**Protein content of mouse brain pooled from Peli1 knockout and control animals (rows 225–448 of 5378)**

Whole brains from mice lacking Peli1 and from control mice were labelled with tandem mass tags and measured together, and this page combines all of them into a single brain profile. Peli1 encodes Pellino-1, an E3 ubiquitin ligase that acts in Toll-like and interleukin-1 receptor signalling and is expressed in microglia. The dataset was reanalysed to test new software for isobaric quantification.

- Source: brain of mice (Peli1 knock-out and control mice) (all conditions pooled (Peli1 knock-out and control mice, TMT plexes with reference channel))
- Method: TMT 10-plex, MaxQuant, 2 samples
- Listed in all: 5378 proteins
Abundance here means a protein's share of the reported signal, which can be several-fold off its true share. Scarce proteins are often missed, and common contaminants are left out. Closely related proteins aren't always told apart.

| Symbol | Name | Share (%) |
| --- | --- | --- |
| Ndufv1 | NADH dehydrogenase [ubiquinone] flavoprotein 1, mitochondrial | 0.072 |
| Gnai1 | Guanine nucleotide-binding protein G(i) subunit alpha-1 | 0.072 |
| Arhgdia | Rho GDP-dissociation inhibitor 1 | 0.071 |
| Gpm6b | Neuronal membrane glycoprotein M6-b | 0.07 |
| Ywhah | 14-3-3 protein eta | 0.07 |
| Ppp3r1 | Calcineurin subunit B type 1 | 0.07 |
| Bcan | Brevican core protein | 0.07 |
| Vamp2 | Vesicle-associated membrane protein 2 | 0.07 |
| Nfasc | Neurofascin | 0.07 |
| Snap25 | Synaptosomal-associated protein 25 | 0.069 |
| Arpc2 | Actin-related protein 2/3 complex subunit 2 | 0.069 |
| Phb1 | Prohibitin 1 | 0.069 |
| Syngap1 | Ras/Rap GTPase-activating protein SynGAP | 0.069 |
| Actr3 | Actin-related protein 3 | 0.068 |
| Fh | Fumarate hydratase, mitochondrial | 0.068 |
| Acot7 | Cytosolic acyl coenzyme A thioester hydrolase | 0.068 |
| Napg | Gamma-soluble NSF attachment protein | 0.068 |
| Slc25a11 | Mitochondrial 2-oxoglutarate/malate carrier protein | 0.068 |
| Efhd2 | EF-hand domain-containing protein D2 | 0.068 |
| Rab10 | Ras-related protein Rab-10 | 0.067 |
| Sv2b | Synaptic vesicle glycoprotein 2B | 0.067 |
| Stip1 | Stress-induced-phosphoprotein 1 | 0.067 |
| Dmxl2 | DmX-like protein 2 | 0.067 |
| Ntm | Neurotrimin | 0.066 |
| Calr | Calreticulin | 0.066 |
| Hnrnpu | Heterogeneous nuclear ribonucleoprotein U | 0.066 |
| Hnrnpk | Heterogeneous nuclear ribonucleoprotein K | 0.066 |
| Cox7a2 | Cytochrome c oxidase subunit 7A2, mitochondrial | 0.066 |
| Map2k1 | Dual specificity mitogen-activated protein kinase kinase 1 | 0.066 |
| Pc | Pyruvate carboxylase, mitochondrial | 0.066 |
| Npepps | Puromycin-sensitive aminopeptidase | 0.066 |
| Pura | Transcriptional activator protein Pur-alpha | 0.066 |
| Sdha | Succinate dehydrogenase [ubiquinone] flavoprotein subunit, mitochondrial | 0.065 |
| Tf | Serotransferrin | 0.065 |
| Ndufa9 | NADH dehydrogenase [ubiquinone] 1 alpha subcomplex subunit 9, mitochondrial | 0.065 |
| Camkv | CaM kinase-like vesicle-associated protein | 0.064 |
| Cyc1 | Cytochrome c1, heme protein, mitochondrial | 0.063 |
| Rac1 | Ras-related C3 botulinum toxin substrate 1 | 0.063 |
| Fasn | Fatty acid synthase | 0.063 |
| Ndufs2 | NADH dehydrogenase [ubiquinone] iron-sulfur protein 2, mitochondrial | 0.063 |
| Sv2a | Synaptic vesicle glycoprotein 2A | 0.062 |
| Cct6a | T-complex protein 1 subunit zeta | 0.062 |
| Gstp1/Gstp2 | Glutathione S-transferase P 1 | 0.062 |
| Acly | ATP-citrate synthase | 0.062 |
| Cisd1 | CDGSH iron-sulfur domain-containing protein 1 | 0.061 |
| Ahcyl1 | S-adenosylhomocysteine hydrolase-like protein 1 | 0.061 |
| Anxa6 | Annexin A6 | 0.061 |
| Slc8a2 | Sodium/calcium exchanger 2 | 0.06 |
| Add1 | Alpha-adducin | 0.06 |
| Eif4a2 | Eukaryotic initiation factor 4A-II | 0.06 |
| Phb2 | Prohibitin-2 | 0.059 |
| Mapt | Microtubule-associated protein tau | 0.059 |
| Tomm70 | Mitochondrial import receptor subunit TOM70 | 0.059 |
| Gria2 | Glutamate receptor 2 | 0.059 |
| Hspa5 | Endoplasmic reticulum chaperone BiP | 0.058 |
| Otub1 | Ubiquitin thioesterase OTUB1 | 0.058 |
| Nptn | Neuroplastin | 0.057 |
| Sncb | Beta-synuclein | 0.057 |
| Uqcrq | Cytochrome b-c1 complex subunit 8 | 0.057 |
| Park7 | Parkinson disease protein 7 homolog | 0.056 |
| Psap | Prosaposin | 0.056 |
| Ppp2ca | Serine/threonine-protein phosphatase 2A catalytic subunit alpha isoform | 0.056 |
| Sdhb | Succinate dehydrogenase [ubiquinone] iron-sulfur subunit, mitochondrial | 0.056 |
| Usp5 | Ubiquitin carboxyl-terminal hydrolase 5 | 0.056 |
| Hsph1 | Heat shock protein 105 kDa | 0.056 |
| Mog | Myelin-oligodendrocyte glycoprotein | 0.056 |
| Ap2s1 | AP-2 complex subunit sigma | 0.055 |
| Hnrnpa3 | Heterogeneous nuclear ribonucleoprotein A3 | 0.055 |
| Anxa5 | Annexin A5 | 0.055 |
| Epb41l1 | Band 4.1-like protein 1 | 0.055 |
| Hspa4l | Heat shock 70 kDa protein 4L | 0.055 |
| Coro1a | Coronin-1A | 0.054 |
| Cct7 | T-complex protein 1 subunit eta | 0.054 |
| Ehd3 | EH domain-containing protein 3 | 0.054 |
| Rab2a | Ras-related protein Rab-2A | 0.053 |
| Rab6a | Ras-related protein Rab-6A | 0.053 |
| Bsn | Protein bassoon | 0.053 |
| Marcks | Myristoylated alanine-rich C-kinase substrate | 0.053 |
| Actn4 | Alpha-actinin-4 | 0.052 |
| Atp6v1d | V-type proton ATPase subunit D | 0.052 |
| Slc3a2 | Amino acid transporter heavy chain SLC3A2 | 0.052 |
| Gap43 | Neuromodulin | 0.051 |
| Rtn3 | Reticulon-3 | 0.051 |
| Hpcal4 | Hippocalcin-like protein 4 | 0.051 |
| Canx | Calnexin | 0.051 |
| Calb2 | Calretinin | 0.051 |
| Uqcrb | Cytochrome b-c1 complex subunit 7 | 0.05 |
| Arpc3 | Actin-related protein 2/3 complex subunit 3 | 0.05 |
| Cltb | Clathrin light chain B | 0.05 |
| Macf1 | Microtubule-actin cross-linking factor 1, isoforms 1/2/3/4 | 0.05 |
| Pitpna | Phosphatidylinositol transfer protein alpha isoform | 0.05 |
| Rtn4 | Reticulon-4 | 0.05 |
| Ndufa10 | NADH dehydrogenase [ubiquinone] 1 alpha subcomplex subunit 10, mitochondrial | 0.049 |
| Hsp90b1 | Endoplasmin | 0.049 |
| Dclk1 | Serine/threonine-protein kinase DCLK1 | 0.049 |
| Aldh1l1 | Cytosolic 10-formyltetrahydrofolate dehydrogenase | 0.049 |
| Vps35 | Vacuolar protein sorting-associated protein 35 | 0.049 |
| Cap2 | Adenylyl cyclase-associated protein 2 | 0.049 |
| Letm1 | Mitochondrial proton/calcium exchanger protein | 0.049 |
| Cct8 | T-complex protein 1 subunit theta | 0.049 |
| Ndrg2 | Protein NDRG2 | 0.048 |
| Cap1 | Adenylyl cyclase-associated protein 1 | 0.048 |
| Capza2 | F-actin-capping protein subunit alpha-2 | 0.048 |
| Slc6a11 | Sodium- and chloride-dependent GABA transporter 3 | 0.048 |
| Prkcb | Protein kinase C beta type | 0.048 |
| Rap2b | Ras-related protein Rap-2b | 0.048 |
| Idh3g | Isocitrate dehydrogenase [NAD] subunit gamma 1, mitochondrial | 0.048 |
| Arpc1a | Actin-related protein 2/3 complex subunit 1A | 0.048 |
| Srcin1 | SRC kinase signaling inhibitor 1 | 0.048 |
| Crym | Ketimine reductase mu-crystallin | 0.047 |
| Cct2 | T-complex protein 1 subunit beta | 0.047 |
| Gatd3 | Glutamine amidotransferase-like class 1 domain-containing protein 3, mitochondrial | 0.047 |
| Cotl1 | Coactosin-like protein | 0.047 |
| Slc25a22 | Mitochondrial glutamate carrier 1 | 0.047 |
| Cct3 | T-complex protein 1 subunit gamma | 0.047 |
| Gnaz | Guanine nucleotide-binding protein G(z) subunit alpha | 0.046 |
| Atp6v1f | V-type proton ATPase subunit F | 0.046 |
| Tcp1 | T-complex protein 1 subunit alpha | 0.046 |
| Skp1 | S-phase kinase-associated protein 1 | 0.046 |
| Oxr1 | Oxidation resistance protein 1 | 0.045 |
| Cbr1 | Carbonyl reductase [NADPH] 1 | 0.045 |
| Dctn2 | Dynactin subunit 2 | 0.045 |
| Vim | Vimentin | 0.045 |
| Dynll2 | Dynein light chain 2, cytoplasmic | 0.045 |
| Ak1 | Adenylate kinase isoenzyme 1 | 0.045 |
| Dlst | Dihydrolipoyllysine-residue succinyltransferase component of 2-oxoglutarate dehydrogenase complex, mitochondrial | 0.045 |
| Ube2v1 | Ubiquitin-conjugating enzyme E2 variant 1 | 0.044 |
| Dstn | Destrin | 0.044 |
| Prkar2b | cAMP-dependent protein kinase type II-beta regulatory subunit | 0.044 |
| Eef1g | Elongation factor 1-gamma | 0.044 |
| Suclg1 | Succinate--CoA ligase [ADP/GDP-forming] subunit alpha, mitochondrial | 0.044 |
| Dpysl5 | Dihydropyrimidinase-related protein 5 | 0.044 |
| Camk2g | Calcium/calmodulin-dependent protein kinase type II subunit gamma | 0.044 |
| Pde2a | cGMP-dependent 3',5'-cyclic phosphodiesterase | 0.044 |
| Ptprz1 | Receptor-type tyrosine-protein phosphatase zeta | 0.044 |
| Phf24 | PHD finger protein 24 | 0.043 |
| Lgi1 | Leucine-rich glioma-inactivated protein 1 | 0.043 |
| Glo1 | Lactoylglutathione lyase | 0.043 |
| Pgm2l1 | Glucose 1,6-bisphosphate synthase | 0.043 |
| Ap3d1 | AP-3 complex subunit delta-1 | 0.043 |
| Baiap2 | BAR/IMD domain-containing adapter protein 2 | 0.043 |
| Rps4x | Small ribosomal subunit protein eS4 | 0.043 |
| Rap1b | Ras-related protein Rap-1b | 0.043 |
| Prdx3 | Thioredoxin-dependent peroxide reductase, mitochondrial | 0.042 |
| Ran/Rasl2-9 | GTP-binding nuclear protein Ran | 0.042 |
| Homer1 | Homer protein homolog 1 | 0.042 |
| Atp1b2 | Sodium/potassium-transporting ATPase subunit beta-2 | 0.042 |
| Cldn11 | Claudin-11 | 0.042 |
| Mapre2 | Microtubule-associated protein RP/EB family member 2 | 0.042 |
| Pgm1 | Phosphoglucomutase-1 | 0.042 |
| Actr2 | Actin-related protein 2 | 0.042 |
| Cct4 | T-complex protein 1 subunit delta | 0.041 |
| Kpnb1 | Importin subunit beta-1 | 0.041 |
| Aldh5a1 | Succinate-semialdehyde dehydrogenase, mitochondrial | 0.041 |
| Ube2n | Ubiquitin-conjugating enzyme E2 N | 0.04 |
| Dbn1 | Drebrin | 0.04 |
| Pfn2 | Profilin-2 | 0.04 |
| H1-2 | Histone H1.2 | 0.04 |
| Cadm2 | Cell adhesion molecule 2 | 0.04 |
| Sh3glb2 | Endophilin-B2 | 0.04 |
| Ctnna2 | Catenin alpha-2 | 0.04 |
| Arpc4 | Actin-related protein 2/3 complex subunit 4 | 0.039 |
| Uqcrh | Cytochrome b-c1 complex subunit 6, mitochondrial | 0.039 |
| Asrgl1 | Isoaspartyl peptidase/L-asparaginase | 0.039 |
| Wdr7 | WD repeat-containing protein 7 | 0.039 |
| Taldo1 | Transaldolase | 0.039 |
| Atp5me | ATP synthase F(0) complex subunit e, mitochondrial | 0.039 |
| Nme2 | Nucleoside diphosphate kinase B | 0.039 |
| Palm | Paralemmin-1 | 0.039 |
| Aldh2 | Aldehyde dehydrogenase, mitochondrial | 0.039 |
| Kiaa1671 | Uncharacterized protein KIAA1671 | 0.038 |
| Gng2 | Guanine nucleotide-binding protein G(I)/G(S)/G(O) subunit gamma-2 | 0.038 |
| Dlg2 | Disks large homolog 2 | 0.038 |
| Mif | Macrophage migration inhibitory factor | 0.038 |
| Mpp2 | MAGUK p55 subfamily member 2 | 0.038 |
| Cct5 | T-complex protein 1 subunit epsilon | 0.038 |
| Myh9 | Myosin-9 | 0.038 |
| Ncl | Nucleolin | 0.038 |
| Ncan | Neurocan core protein | 0.038 |
| Acsl6 | Long-chain-fatty-acid--CoA ligase 6 | 0.038 |
| Bdh1 | D-beta-hydroxybutyrate dehydrogenase, mitochondrial | 0.038 |
| Hprt1 | Hypoxanthine-guanine phosphoribosyltransferase | 0.038 |
| Akr1b1 | Aldo-keto reductase family 1 member B1 | 0.038 |
| Samm50 | Sorting and assembly machinery component 50 homolog | 0.037 |
| Dpp6 | A-type potassium channel modulatory protein DPP6 | 0.037 |
| Dctn1 | Dynactin subunit 1 | 0.037 |
| Map1lc3a | Microtubule-associated protein 1 light chain 3 alpha | 0.037 |
| Pclo | Protein piccolo | 0.037 |
| Cyrib | CYFIP-related Rac1 interactor B | 0.037 |
| Ndufs3 | NADH dehydrogenase [ubiquinone] iron-sulfur protein 3, mitochondrial | 0.037 |
| Cd81 | CD81 antigen | 0.037 |
| Nefh | Neurofilament heavy polypeptide | 0.037 |
| Pfkl | ATP-dependent 6-phosphofructokinase, liver type | 0.036 |
| Nipsnap1 | Protein NipSnap homolog 1 | 0.036 |
| Rab14 | Ras-related protein Rab-14 | 0.036 |
| Scrn1 | Secernin-1 | 0.036 |
| Prkaca | cAMP-dependent protein kinase catalytic subunit alpha | 0.036 |
| Pak1 | Serine/threonine-protein kinase PAK 1 | 0.036 |
| Cox5b | Cytochrome c oxidase subunit 5B, mitochondrial | 0.036 |
| H2ac20/Hist2h2aa1 | Histone H2A type 2-C | 0.036 |
| Pafah1b1 | Platelet-activating factor acetylhydrolase IB subunit beta | 0.035 |
| Mapre3 | Microtubule-associated protein RP/EB family member 3 | 0.035 |
| Lasp1 | LIM and SH3 domain protein 1 | 0.035 |
| Slc17a7 | Vesicular glutamate transporter 1 | 0.035 |
| Matr3 | Matrin-3 | 0.035 |
| Dync1li1 | Cytoplasmic dynein 1 light intermediate chain 1 | 0.035 |
| Tmod2 | Tropomodulin-2 | 0.035 |
| Rps3a | Small ribosomal subunit protein eS1 | 0.035 |
| Gpd1l | Glycerol-3-phosphate dehydrogenase 1-like protein | 0.035 |
| Hbb-b2 | Hemoglobin subunit beta-2 | 0.035 |
| Actn2 | Alpha-actinin-2 | 0.035 |
| Hnrnpd | Heterogeneous nuclear ribonucleoprotein D0 | 0.034 |
| Hint1 | Adenosine 5'-monophosphoramidase HINT1 | 0.034 |
| Camk2d | Calcium/calmodulin-dependent protein kinase type II subunit delta | 0.034 |
| Tpt1 | Translationally-controlled tumor protein | 0.034 |
| Hras | GTPase HRas | 0.034 |
| Rab11b/Rab11a | Ras-related protein Rab-11B | 0.034 |
| Prkce | Protein kinase C epsilon type | 0.034 |
| Rps9 | Small ribosomal subunit protein uS4 | 0.034 |
| Rab7a | Ras-related protein Rab-7a | 0.034 |
| Mtch2 | Mitochondrial carrier homolog 2 | 0.034 |
| St13 | Hsc70-interacting protein | 0.034 |
| Sfxn3 | Sideroflexin-3 | 0.034 |
| P4hb | Protein disulfide-isomerase | 0.034 |